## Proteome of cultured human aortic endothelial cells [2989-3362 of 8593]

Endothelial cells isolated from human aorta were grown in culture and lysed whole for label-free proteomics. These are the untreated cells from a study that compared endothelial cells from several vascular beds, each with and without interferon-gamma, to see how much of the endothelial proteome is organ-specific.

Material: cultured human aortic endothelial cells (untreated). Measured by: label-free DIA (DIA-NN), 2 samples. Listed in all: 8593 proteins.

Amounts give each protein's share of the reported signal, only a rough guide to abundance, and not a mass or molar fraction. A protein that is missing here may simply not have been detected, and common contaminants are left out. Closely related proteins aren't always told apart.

Rank	Gene	Protein name	Amount (ppm)
2989	GLYR1	Cytokine-like nuclear factor N-PAC	33
2990	EIF2D	Eukaryotic translation initiation factor 2D	32
2991	RPP25	Ribonuclease P protein subunit p25	32
2992	ACADSB	Short/branched chain specific acyl-CoA dehydrogenase, mitochondrial	32
2993	MAP2K3	Dual specificity mitogen-activated protein kinase kinase 3	32
2994	ARHGEF7	Rho guanine nucleotide exchange factor 7	32
2995	UBAP1	Ubiquitin-associated protein 1	32
2996	AHCYL1	S-adenosylhomocysteine hydrolase-like protein 1	32
2997	RFTN1	Raftlin	32
2998	GNA13	Guanine nucleotide-binding protein subunit alpha-13	32
2999	C19orf53	Leydig cell tumor 10 kDa protein homolog	32
3000	NDUFAF4	NADH dehydrogenase [ubiquinone] 1 alpha subcomplex assembly factor 4	32
3001	SLC17A5	Sialin	32
3002	VPS11	Vacuolar protein sorting-associated protein 11 homolog	32
3003	PKN2	Serine/threonine-protein kinase N2	32
3004	PCCB	Propionyl-CoA carboxylase beta chain, mitochondrial	32
3005	ZNF638	Zinc finger protein 638	32
3006	UTP14A	U3 small nucleolar RNA-associated protein 14 homolog A	32
3007	HSPA14	Heat shock 70 kDa protein 14	32
3008	EMC10	ER membrane protein complex subunit 10	32
3009	OXA1L	Mitochondrial inner membrane protein OXA1L	32
3010	HDHD2	Haloacid dehalogenase-like hydrolase domain-containing protein 2	32
3011	SH3D19	SH3 domain-containing protein 19	32
3012	COPG2	Coatomer subunit gamma-2	32
3013	SMARCD2	SWI/SNF-related matrix-associated actin-dependent regulator of chromatin subfamily D member 2	32
3014	MACROD1	ADP-ribose glycohydrolase MACROD1	32
3015	UCKL1	Uridine-cytidine kinase-like 1	32
3016	RRAS2	Ras-related protein R-Ras2	32
3017	TTYH3	Protein tweety homolog 3	32
3018	COA6	Cytochrome c oxidase assembly factor 6 homolog	32
3019	CWF19L1	CWF19-like protein 1	32
3020	DESI1	Desumoylating isopeptidase 1	32
3021	TSNAX	Translin-associated protein X	32
3022	PRPF38B	Pre-mRNA-splicing factor 38B	32
3023	MRPL18	Large ribosomal subunit protein uL18m	32
3024	RABL6	Rab-like protein 6	32
3025	UBXN7	UBX domain-containing protein 7	32
3026	PLXNA2	Plexin-A2	32
3027	CTPS2	CTP synthase 2	32
3028	STX5	Syntaxin-5	32
3029	HYPK	Huntingtin-interacting protein K	32
3030	ST6GALNAC3	Alpha-N-acetylgalactosaminide alpha-2,6-sialyltransferase 3	32
3031	SMAD1/SMAD5	Mothers against decapentaplegic homolog 1	32
3032	SSU72	RNA polymerase II subunit A C-terminal domain phosphatase SSU72	32
3033	TXN2	Thioredoxin, mitochondrial	32
3034	SPECC1L	Cytospin-A	32
3035	BAG2	BAG family molecular chaperone regulator 2	32
3036	CCDC25	Coiled-coil domain-containing protein 25	32
3037	MGAT1	Alpha-1,3-mannosyl-glycoprotein 2-beta-N-acetylglucosaminyltransferase	32
3038	HCCS	Holocytochrome c-type synthase	32
3039	ARGLU1	Arginine and glutamate-rich protein 1	32
3040	DCAF8	DDB1- and CUL4-associated factor 8	32
3041	BRD4	Bromodomain-containing protein 4	32
3042	CHMP6	Charged multivesicular body protein 6	32
3043	ACOX3	Peroxisomal acyl-coenzyme A oxidase 3	32
3044	CPTP	Ceramide-1-phosphate transfer protein	32
3045	DEGS1	Sphingolipid delta(4)-desaturase DES1	32
3046	TM7SF3	Transmembrane 7 superfamily member 3	32
3047	RBMS3	RNA-binding motif, single-stranded-interacting protein 3	32
3048	CYP51A1	Lanosterol 14-alpha demethylase	32
3049	NAA25	N-alpha-acetyltransferase 25, NatB auxiliary subunit	32
3050	MYO1E	Unconventional myosin-Ie	32
3051	SLC31A1	High affinity copper uptake protein 1	31
3052	EML3	Echinoderm microtubule-associated protein-like 3	31
3053	MYLK	Myosin light chain kinase, smooth muscle	31
3054	SNX18	Sorting nexin-18	31
3055	SENP3	Sentrin-specific protease 3	31
3056	COMMD3	COMM domain-containing protein 3	31
3057	PUM3	Pumilio homolog 3	31
3058	NBAS	NBAS subunit of NRZ tethering complex	31
3059	SNAP91/PICALM	Clathrin coat assembly protein AP180	31
3060	ZC3H14	Zinc finger CCCH domain-containing protein 14	31
3061	SEPTIN6	Septin-6	31
3062	PRRC2B	Protein PRRC2B	31
3063	IDH3B	Isocitrate dehydrogenase [NAD] subunit beta, mitochondrial	31
3064	PPP2CA	Serine/threonine-protein phosphatase 2A catalytic subunit alpha isoform	31
3065	ARIH1	E3 ubiquitin-protein ligase ARIH1	31
3066	TAOK3	Serine/threonine-protein kinase TAO3	31
3067	RFC5	Replication factor C subunit 5	31
3068	IDH3G	Isocitrate dehydrogenase [NAD] subunit gamma, mitochondrial	31
3069	PAXX	Protein PAXX	31
3070	FXR2	RNA-binding protein FXR2	31
3071	AASS	Alpha-aminoadipic semialdehyde synthase, mitochondrial	31
3072	TRAPPC5	Trafficking protein particle complex subunit 5	31
3073	COMMD2	COMM domain-containing protein 2	31
3074	WASHC5	WASH complex subunit 5	31
3075	GLA	Alpha-galactosidase A	31
3076	GUK1	Guanylate kinase	31
3077	NMD3	60S ribosomal export protein NMD3	31
3078	SERPINB2	Plasminogen activator inhibitor 2	31
3079	SIGMAR1	Sigma non-opioid intracellular receptor 1	31
3080	SMARCA4	SWI/SNF-related matrix-associated actin-dependent regulator of chromatin subfamily A member 4	31
3081	NFKB1	Nuclear factor NF-kappa-B p105 subunit	31
3082	SCRIB	Protein scribble homolog	31
3083	EXOC5	Exocyst complex component 5	31
3084	BET1L	BET1-like protein	31
3085	DIS3L2	DIS3-like exonuclease 2	31
3086	BST1	ADP-ribosyl cyclase/cyclic ADP-ribose hydrolase 2	31
3087	PDCL	Phosducin-like protein	31
3088	MAK16	Protein MAK16 homolog	31
3089	NDUFS4	NADH dehydrogenase [ubiquinone] iron-sulfur protein 4, mitochondrial	31
3090	MTCH1	Mitochondrial carrier homolog 1	31
3091	ERC1	ELKS/Rab6-interacting/CAST family member 1	31
3092	POGLUT2	Protein O-glucosyltransferase 2	31
3093	SMTN	Smoothelin	31
3094	USP15	Ubiquitin carboxyl-terminal hydrolase 15	31
3095	UBAP2	Ubiquitin-associated protein 2	31
3096	MPHOSPH10	U3 small nucleolar ribonucleoprotein protein MPP10	31
3097	LARP4B	La-related protein 4B	31
3098	ARID4B	AT-rich interactive domain-containing protein 4B	31
3099	MTA1	Metastasis-associated protein MTA1	31
3100	DNAJC11	DnaJ homolog subfamily C member 11	31
3101	ALAD	Delta-aminolevulinic acid dehydratase	31
3102	TM9SF1	Transmembrane 9 superfamily member 1	31
3103	KIAA2013	Uncharacterized protein KIAA2013	31
3104	YTHDF3	YTH domain-containing family protein 3	31
3105	PAF1	RNA polymerase II-associated factor 1 homolog	31
3106	XAB2	Pre-mRNA-splicing factor SYF1	31
3107	ECHDC1	Ethylmalonyl-CoA decarboxylase	31
3108	VPS33A	Vacuolar protein sorting-associated protein 33A	31
3109	L3HYPDH	Trans-3-hydroxy-L-proline dehydratase	31
3110	SLFN5	Schlafen family member 5	31
3111	GSTT1	Glutathione S-transferase theta-1	31
3112	RNF31	E3 ubiquitin-protein ligase RNF31	31
3113	NFKBIB	NF-kappa-B inhibitor beta	31
3114	ROMO1	Reactive oxygen species modulator 1	31
3115	LAS1L	Ribosomal biogenesis protein LAS1L	31
3116	CCDC134	Coiled-coil domain-containing protein 134	31
3117	RPF2	Ribosome production factor 2 homolog	31
3118	VPS51	Vacuolar protein sorting-associated protein 51 homolog	31
3119	BABAM1	BRISC and BRCA1-A complex member 1	31
3120	RBM42	RNA-binding protein 42	30
3121	POLR1A	DNA-directed RNA polymerase I subunit RPA1	30
3122	ARFGEF1	Brefeldin A-inhibited guanine nucleotide-exchange protein 1	30
3123	EXOSC9	Exosome complex component RRP45	30
3124	REPS1	RalBP1-associated Eps domain-containing protein 1	30
3125	MAN2A1	Alpha-mannosidase 2	30
3126	MKLN1	Muskelin	30
3127	FUCA2	Plasma alpha-L-fucosidase	30
3128	TGFB1	Transforming growth factor beta-1 proprotein	30
3129	ASCC2	Activating signal cointegrator 1 complex subunit 2	30
3130	LRRFIP2	Leucine-rich repeat flightless-interacting protein 2	30
3131	SMARCC2	SWI/SNF complex subunit SMARCC2	30
3132	APOO	MICOS complex subunit MIC26	30
3133	DNMT1	DNA (cytosine-5)-methyltransferase 1	30
3134	SRGAP2	SLIT-ROBO Rho GTPase-activating protein 2	30
3135	RSRC2	Arginine/serine-rich coiled-coil protein 2	30
3136	MRPL14	Large ribosomal subunit protein uL14m	30
3137	UBE2G1	Ubiquitin-conjugating enzyme E2 G1	30
3138	TCEAL4	Transcription elongation factor A protein-like 4	30
3139	NIPSNAP3A	Protein NipSnap homolog 3A	30
3140	MCMBP	Mini-chromosome maintenance complex-binding protein	30
3141	SHROOM4	Protein Shroom4	30
3142	BAG5	BAG family molecular chaperone regulator 5	30
3143	PPP1R8	Nuclear inhibitor of protein phosphatase 1	30
3144	SAAL1	Protein SAAL1	30
3145	PITHD1	PITH domain-containing protein 1	30
3146	MED15	Mediator of RNA polymerase II transcription subunit 15	30
3147	OSTM1	Osteopetrosis-associated transmembrane protein 1	30
3148	MRPL4	Large ribosomal subunit protein uL4m	30
3149	ATXN7L3B	Ataxin-7-like protein 3B	30
3150	NFYB	Nuclear transcription factor Y subunit beta	30
3151	PLSCR3	Phospholipid scramblase 3	30
3152	STRIP1	Striatin-interacting protein 1	30
3153	DNMBP	Dynamin-binding protein	30
3154	PHLDB1	Pleckstrin homology-like domain family B member 1	30
3155	CPSF1	Cleavage and polyadenylation specificity factor subunit 1	30
3156	COG7	Conserved oligomeric Golgi complex subunit 7	30
3157	CDC27	Cell division cycle protein 27 homolog	30
3158	CARD19	Caspase recruitment domain-containing protein 19	30
3159	JAG2	Protein jagged-2	30
3160	GLIPR2	Golgi-associated plant pathogenesis-related protein 1	30
3161	RRP36	Ribosomal RNA processing protein 36 homolog	30
3162	PTDSS2	Phosphatidylserine synthase 2	30
3163	TMBIM1	Protein lifeguard 3	30
3164	STIM1	Stromal interaction molecule 1	30
3165	GNG11	Guanine nucleotide-binding protein G(I)/G(S)/G(O) subunit gamma-11	30
3166	SCO1	Protein SCO1 homolog, mitochondrial	30
3167	COL8A1	Collagen alpha-1(VIII) chain	30
3168	HIKESHI	Protein Hikeshi	30
3169	RAB3GAP1	Rab3 GTPase-activating protein catalytic subunit	30
3170	SLC27A4	Long-chain fatty acid transport protein 4	30
3171	TRRAP	Transformation/transcription domain-associated protein	30
3172	COX7A2L	Cytochrome c oxidase subunit 7A2-like, mitochondrial	30
3173	MPRIP	Myosin phosphatase Rho-interacting protein	30
3174	IREB2	Iron-responsive element-binding protein 2	30
3175	NTN4	Netrin-4	30
3176	DPM3	Dolichol-phosphate mannosyltransferase subunit 3	30
3177	PYCR2	Pyrroline-5-carboxylate reductase 2	30
3178	LARS2	Leucine--tRNA ligase, mitochondrial	30
3179	CHD1L	Chromodomain-helicase-DNA-binding protein 1-like	30
3180	SNRNP27	U4/U6.U5 small nuclear ribonucleoprotein 27 kDa protein	30
3181	SNX17	Sorting nexin-17	30
3182	RABAC1	Prenylated Rab acceptor protein 1	30
3183	FAM120B	Constitutive coactivator of peroxisome proliferator-activated receptor gamma	30
3184	EIF4G3	Eukaryotic translation initiation factor 4 gamma 3	30
3185	UBL4A	Ubiquitin-like protein 4A	30
3186	SREK1	Splicing regulatory glutamine/lysine-rich protein 1	30
3187	TOR1A	Torsin-1A	30
3188	NOTCH1	Neurogenic locus notch homolog protein 1	29
3189	BACC1	BPTF-associated chromatin complex component 1	29
3190	EXOC1	Exocyst complex component 1	29
3191	NUFIP2	FMR1-interacting protein NUFIP2	29
3192	DCK	Deoxycytidine kinase	29
3193	SULT1A3/SULT1A4	Sulfotransferase 1A3	29
3194	LYPLAL1	Lysophospholipase-like protein 1	29
3195	ADO	2-aminoethanethiol dioxygenase	29
3196	EXOC6	Exocyst complex component 6	29
3197	SMARCB1	SWI/SNF-related matrix-associated actin-dependent regulator of chromatin subfamily B member 1	29
3198	VPS26B	Vacuolar protein sorting-associated protein 26B	29
3199	UBE4A	Ubiquitin conjugation factor E4 A	29
3200	ARFIP1	Arfaptin-1	29
3201	AFAP1	Actin filament-associated protein 1	29
3202	MRPL44	Large ribosomal subunit protein mL44	29
3203	MTMR2	Phosphatidylinositol-3,5-bisphosphate 3-phosphatase MTMR2	29
3204	SETD7	Histone-lysine N-methyltransferase SETD7	29
3205	MMGT1	ER membrane protein complex subunit 5	29
3206	PIH1D1	PIH1 domain-containing protein 1	29
3207	MKRN2	E3 ubiquitin-protein ligase makorin-2	29
3208	HARS2	Histidine--tRNA ligase, mitochondrial	29
3209	DNAJB6	DnaJ homolog subfamily B member 6	29
3210	MPC2	Mitochondrial pyruvate carrier 2	29
3211	MYCBP2	E3 ubiquitin-protein ligase MYCBP2	29
3212	TBCE	Tubulin-specific chaperone E	29
3213	PRKAG1	5'-AMP-activated protein kinase subunit gamma-1	29
3214	LRCH3	DISP complex protein LRCH3	29
3215	CFDP1	Craniofacial development protein 1	29
3216	PPCS	Phosphopantothenate--cysteine ligase	29
3217	LACTB	Serine beta-lactamase-like protein LACTB, mitochondrial	29
3218	RIPOR1	Rho family-interacting cell polarization regulator 1	29
3219	UBE2O	(E3-independent) E2 ubiquitin-conjugating enzyme	29
3220	SMNDC1	Survival of motor neuron-related-splicing factor 30	29
3221	DHX8	ATP-dependent RNA helicase DHX8	29
3222	PYM1	Partner of Y14 and mago	29
3223	EMC2	ER membrane protein complex subunit 2	29
3224	FKBP1B	Peptidyl-prolyl cis-trans isomerase FKBP1B	29
3225	CBLB	E3 ubiquitin-protein ligase CBL-B	29
3226	IFIT5	Interferon-induced protein with tetratricopeptide repeats 5	29
3227	MAPRE3	Microtubule-associated protein RP/EB family member 3	29
3228	CSNK1G2/CSNK1G1/CSNK1G3	Casein kinase I isoform gamma-2	29
3229	TCF12	Transcription factor 12	29
3230	CTHRC1	Collagen triple helix repeat-containing protein 1	29
3231	MRPS35	Small ribosomal subunit protein mS35	29
3232	PRP4K	Serine/threonine-protein kinase PRP4 homolog	29
3233	PHAX	Phosphorylated adapter RNA export protein	29
3234	COMMD5	COMM domain-containing protein 5	29
3235	FKBP7	Peptidyl-prolyl cis-trans isomerase FKBP7	29
3236	CCNY	Cyclin-Y	29
3237	NADSYN1	Glutamine-dependent NAD(+) synthetase	29
3238	ROCK1	Rho-associated protein kinase 1	29
3239	HDDC3	Guanosine-3',5'-bis(diphosphate) 3'-pyrophosphohydrolase MESH1	29
3240	NUDT3	Diphosphoinositol polyphosphate phosphohydrolase 1	29
3241	STRN4	Striatin-4	29
3242	SLC25A12	Electrogenic aspartate/glutamate antiporter SLC25A12, mitochondrial	29
3243	WDR82	WD repeat-containing protein 82	29
3244	GHITM	Growth hormone-inducible transmembrane protein	29
3245	NELFCD	Negative elongation factor C/D	29
3246	RMDN1	Regulator of microtubule dynamics protein 1	29
3247	DECR2	Peroxisomal 2,4-dienoyl-CoA reductase [(3E)-enoyl-CoA-producing]	29
3248	PTGFRN	Prostaglandin F2 receptor negative regulator	29
3249	ATAD1	Outer mitochondrial transmembrane helix translocase	29
3250	NPM3	Nucleoplasmin-3	29
3251	RPRD1B	Regulation of nuclear pre-mRNA domain-containing protein 1B	29
3252	DHCR24	Delta(24)-sterol reductase	29
3253	AGA	N(4)-(beta-N-acetylglucosaminyl)-L-asparaginase	29
3254	UBE2D2	Ubiquitin-conjugating enzyme E2 D2	29
3255	CDK2	Cyclin-dependent kinase 2	29
3256	ALDOC	Fructose-bisphosphate aldolase C	29
3257	DHRS1	Dehydrogenase/reductase SDR family member 1	29
3258	ACOX1	Peroxisomal acyl-coenzyme A oxidase 1	29
3259	TIMM22	Mitochondrial import inner membrane translocase subunit Tim22	29
3260	SLC33A1	Acetyl-coenzyme A transporter 1	29
3261	TKFC	Triokinase/FMN cyclase	29
3262	ABHD11	sn-1-specific diacylglycerol lipase ABHD11	29
3263	MPZL1	Myelin protein zero-like protein 1	29
3264	SNX4	Sorting nexin-4	29
3265	PARVB	Beta-parvin	29
3266	TRIP4	Activating signal cointegrator 1	29
3267	GBP1	Guanylate-binding protein 1	29
3268	RFT1	Man(5)GlcNAc(2)-PP-dolichol translocation protein RFT1	29
3269	LSG1	Large subunit GTPase 1 homolog	29
3270	BIN3	Bridging integrator 3	29
3271	PARN	Poly(A)-specific ribonuclease PARN	29
3272	NFIC	Nuclear factor 1 C-type	29
3273	IDO1	Indoleamine 2,3-dioxygenase 1	29
3274	XPO7	Exportin-7	29
3275	WDR33	pre-mRNA 3' end processing protein WDR33	29
3276	PIEZO1	Piezo-type mechanosensitive ion channel component 1	29
3277	FMNL2	Formin-like protein 2	29
3278	GATAD2A	Transcriptional repressor p66-alpha	28
3279	NBDY	Negative regulator of P-body association	28
3280	BRCC3	Lys-63-specific deubiquitinase BRCC36	28
3281	IDI1	Isopentenyl-diphosphate Delta-isomerase 1	28
3282	MROH1	Maestro heat-like repeat-containing protein family member 1	28
3283	PPT2	Lysosomal thioesterase PPT2	28
3284	INTS10	Integrator complex subunit 10	28
3285	BLOC1S3	Biogenesis of lysosome-related organelles complex 1 subunit 3	28
3286	ZC3H7B	Zinc finger CCCH domain-containing protein 7B	28
3287	TRAPPC2L	Trafficking protein particle complex subunit 2-like protein	28
3288	STAT6	Signal transducer and activator of transcription 6	28
3289	PAM16	Mitochondrial import inner membrane translocase subunit TIM16	28
3290	ZPR1	Zinc finger protein ZPR1	28
3291	LMF2	Lipase maturation factor 2	28
3292	DGLUCY	D-glutamate cyclase, mitochondrial	28
3293	MSH2	DNA mismatch repair protein Msh2	28
3294	PLEKHO2	Pleckstrin homology domain-containing family O member 2	28
3295	CUL5	Cullin-5	28
3296	IAH1	Isoamyl acetate-hydrolyzing esterase 1 homolog	28
3297	STXBP1	Syntaxin-binding protein 1	28
3298	SUPV3L1	ATP-dependent RNA helicase SUPV3L1, mitochondrial	28
3299	POLR2H	DNA-directed RNA polymerases I, II, and III subunit RPABC3	28
3300	SRC	Proto-oncogene tyrosine-protein kinase Src	28
3301	POLR1G	DNA-directed RNA polymerase I subunit RPA34	28
3302	FLYWCH2	FLYWCH family member 2	28
3303	RAB4A	Ras-related protein Rab-4A	28
3304	WDR44	WD repeat-containing protein 44	28
3305	TGFBI	Transforming growth factor-beta-induced protein ig-h3	28
3306	UACA	Uveal autoantigen with coiled-coil domains and ankyrin repeats	28
3307	DENND10	DENN domain-containing protein 10	28
3308	NUDCD3	NudC domain-containing protein 3	28
3309	PDS5B	Sister chromatid cohesion protein PDS5 homolog B	28
3310	RBM15	RNA-binding protein 15	28
3311	BORCS5	BLOC-1-related complex subunit 5	28
3312	GGT5	Glutathione hydrolase 5 proenzyme	28
3313	DLG1	Disks large homolog 1	28
3314	SLC25A4	ADP/ATP translocase 1	28
3315	CNOT9	CCR4-NOT transcription complex subunit 9	28
3316	APIP	Methylthioribulose-1-phosphate dehydratase	28
3317	DCAF7	DDB1- and CUL4-associated factor 7	28
3318	ACTBL2	Beta-actin-like protein 2	28
3319	WASHC4	WASH complex subunit 4	28
3320	ARHGAP24	Rho GTPase-activating protein 24	28
3321	MRPS30	Large ribosomal subunit protein mL65	28
3322	NMT2	Glycylpeptide N-tetradecanoyltransferase 2	28
3323	DIMT1	Dimethyladenosine transferase	28
3324	NELFE	Negative elongation factor E	28
3325	FUT8	Alpha-(1,6)-fucosyltransferase	28
3326	TIMM8B	Mitochondrial import inner membrane translocase subunit Tim8 B	28
3327	RHOT1	Mitochondrial Rho GTPase 1	28
3328	EXOSC10	Exosome complex component 10	28
3329	CMC1	COX assembly mitochondrial protein homolog	28
3330	DCTD	Deoxycytidylate deaminase	28
3331	ABCB8	Mitochondrial potassium channel ATP-binding subunit	28
3332	PLEKHA5	Pleckstrin homology domain-containing family A member 5	28
3333	GADD45GIP1	Large ribosomal subunit protein mL64	28
3334	LRRC8C	Volume-regulated anion channel subunit LRRC8C	28
3335	TMT1A	Thiol S-methyltransferase TMT1A	28
3336	TIMM23	Mitochondrial import inner membrane translocase subunit Tim23	28
3337	WDR75	WD repeat-containing protein 75	28
3338	ARSB	Arylsulfatase B	28
3339	SELENOS	Selenoprotein S	28
3340	ARHGEF10	Rho guanine nucleotide exchange factor 10	28
3341	RABEP2	Rab GTPase-binding effector protein 2	28
3342	TIMM10	Mitochondrial import inner membrane translocase subunit Tim10	28
3343	GNL3L	Guanine nucleotide-binding protein-like 3-like protein	28
3344	NDUFB5	NADH dehydrogenase [ubiquinone] 1 beta subcomplex subunit 5, mitochondrial	28
3345	ADISSP	Adipose-secreted signaling protein	28
3346	PPL	Periplakin	28
3347	C11orf54	Ester hydrolase C11orf54	28
3348	TGFB1I1	Transforming growth factor beta-1-induced transcript 1 protein	28
3349	FILIP1L	Filamin A-interacting protein 1-like	28
3350	IDUA	Alpha-L-iduronidase	28
3351	IRAK3	Interleukin-1 receptor-associated kinase 3	28
3352	SPOCK1	Testican-1	27
3353	LANCL2	LanC-like protein 2	27
3354	TOR4A	Torsin-4A	27
3355	CHMP2B	Charged multivesicular body protein 2b	27
3356	RFC2	Replication factor C subunit 2	27
3357	ELP1	Elongator complex protein 1	27
3358	LSS	Lanosterol synthase	27
3359	RPS6KB1	Ribosomal protein S6 kinase beta-1	27
3360	TEX10	Testis-expressed protein 10	27
3361	MRPS24	Small ribosomal subunit protein uS3m	27
3362	CCZ1B/CCZ1	Vacuolar fusion protein CCZ1 homolog B	27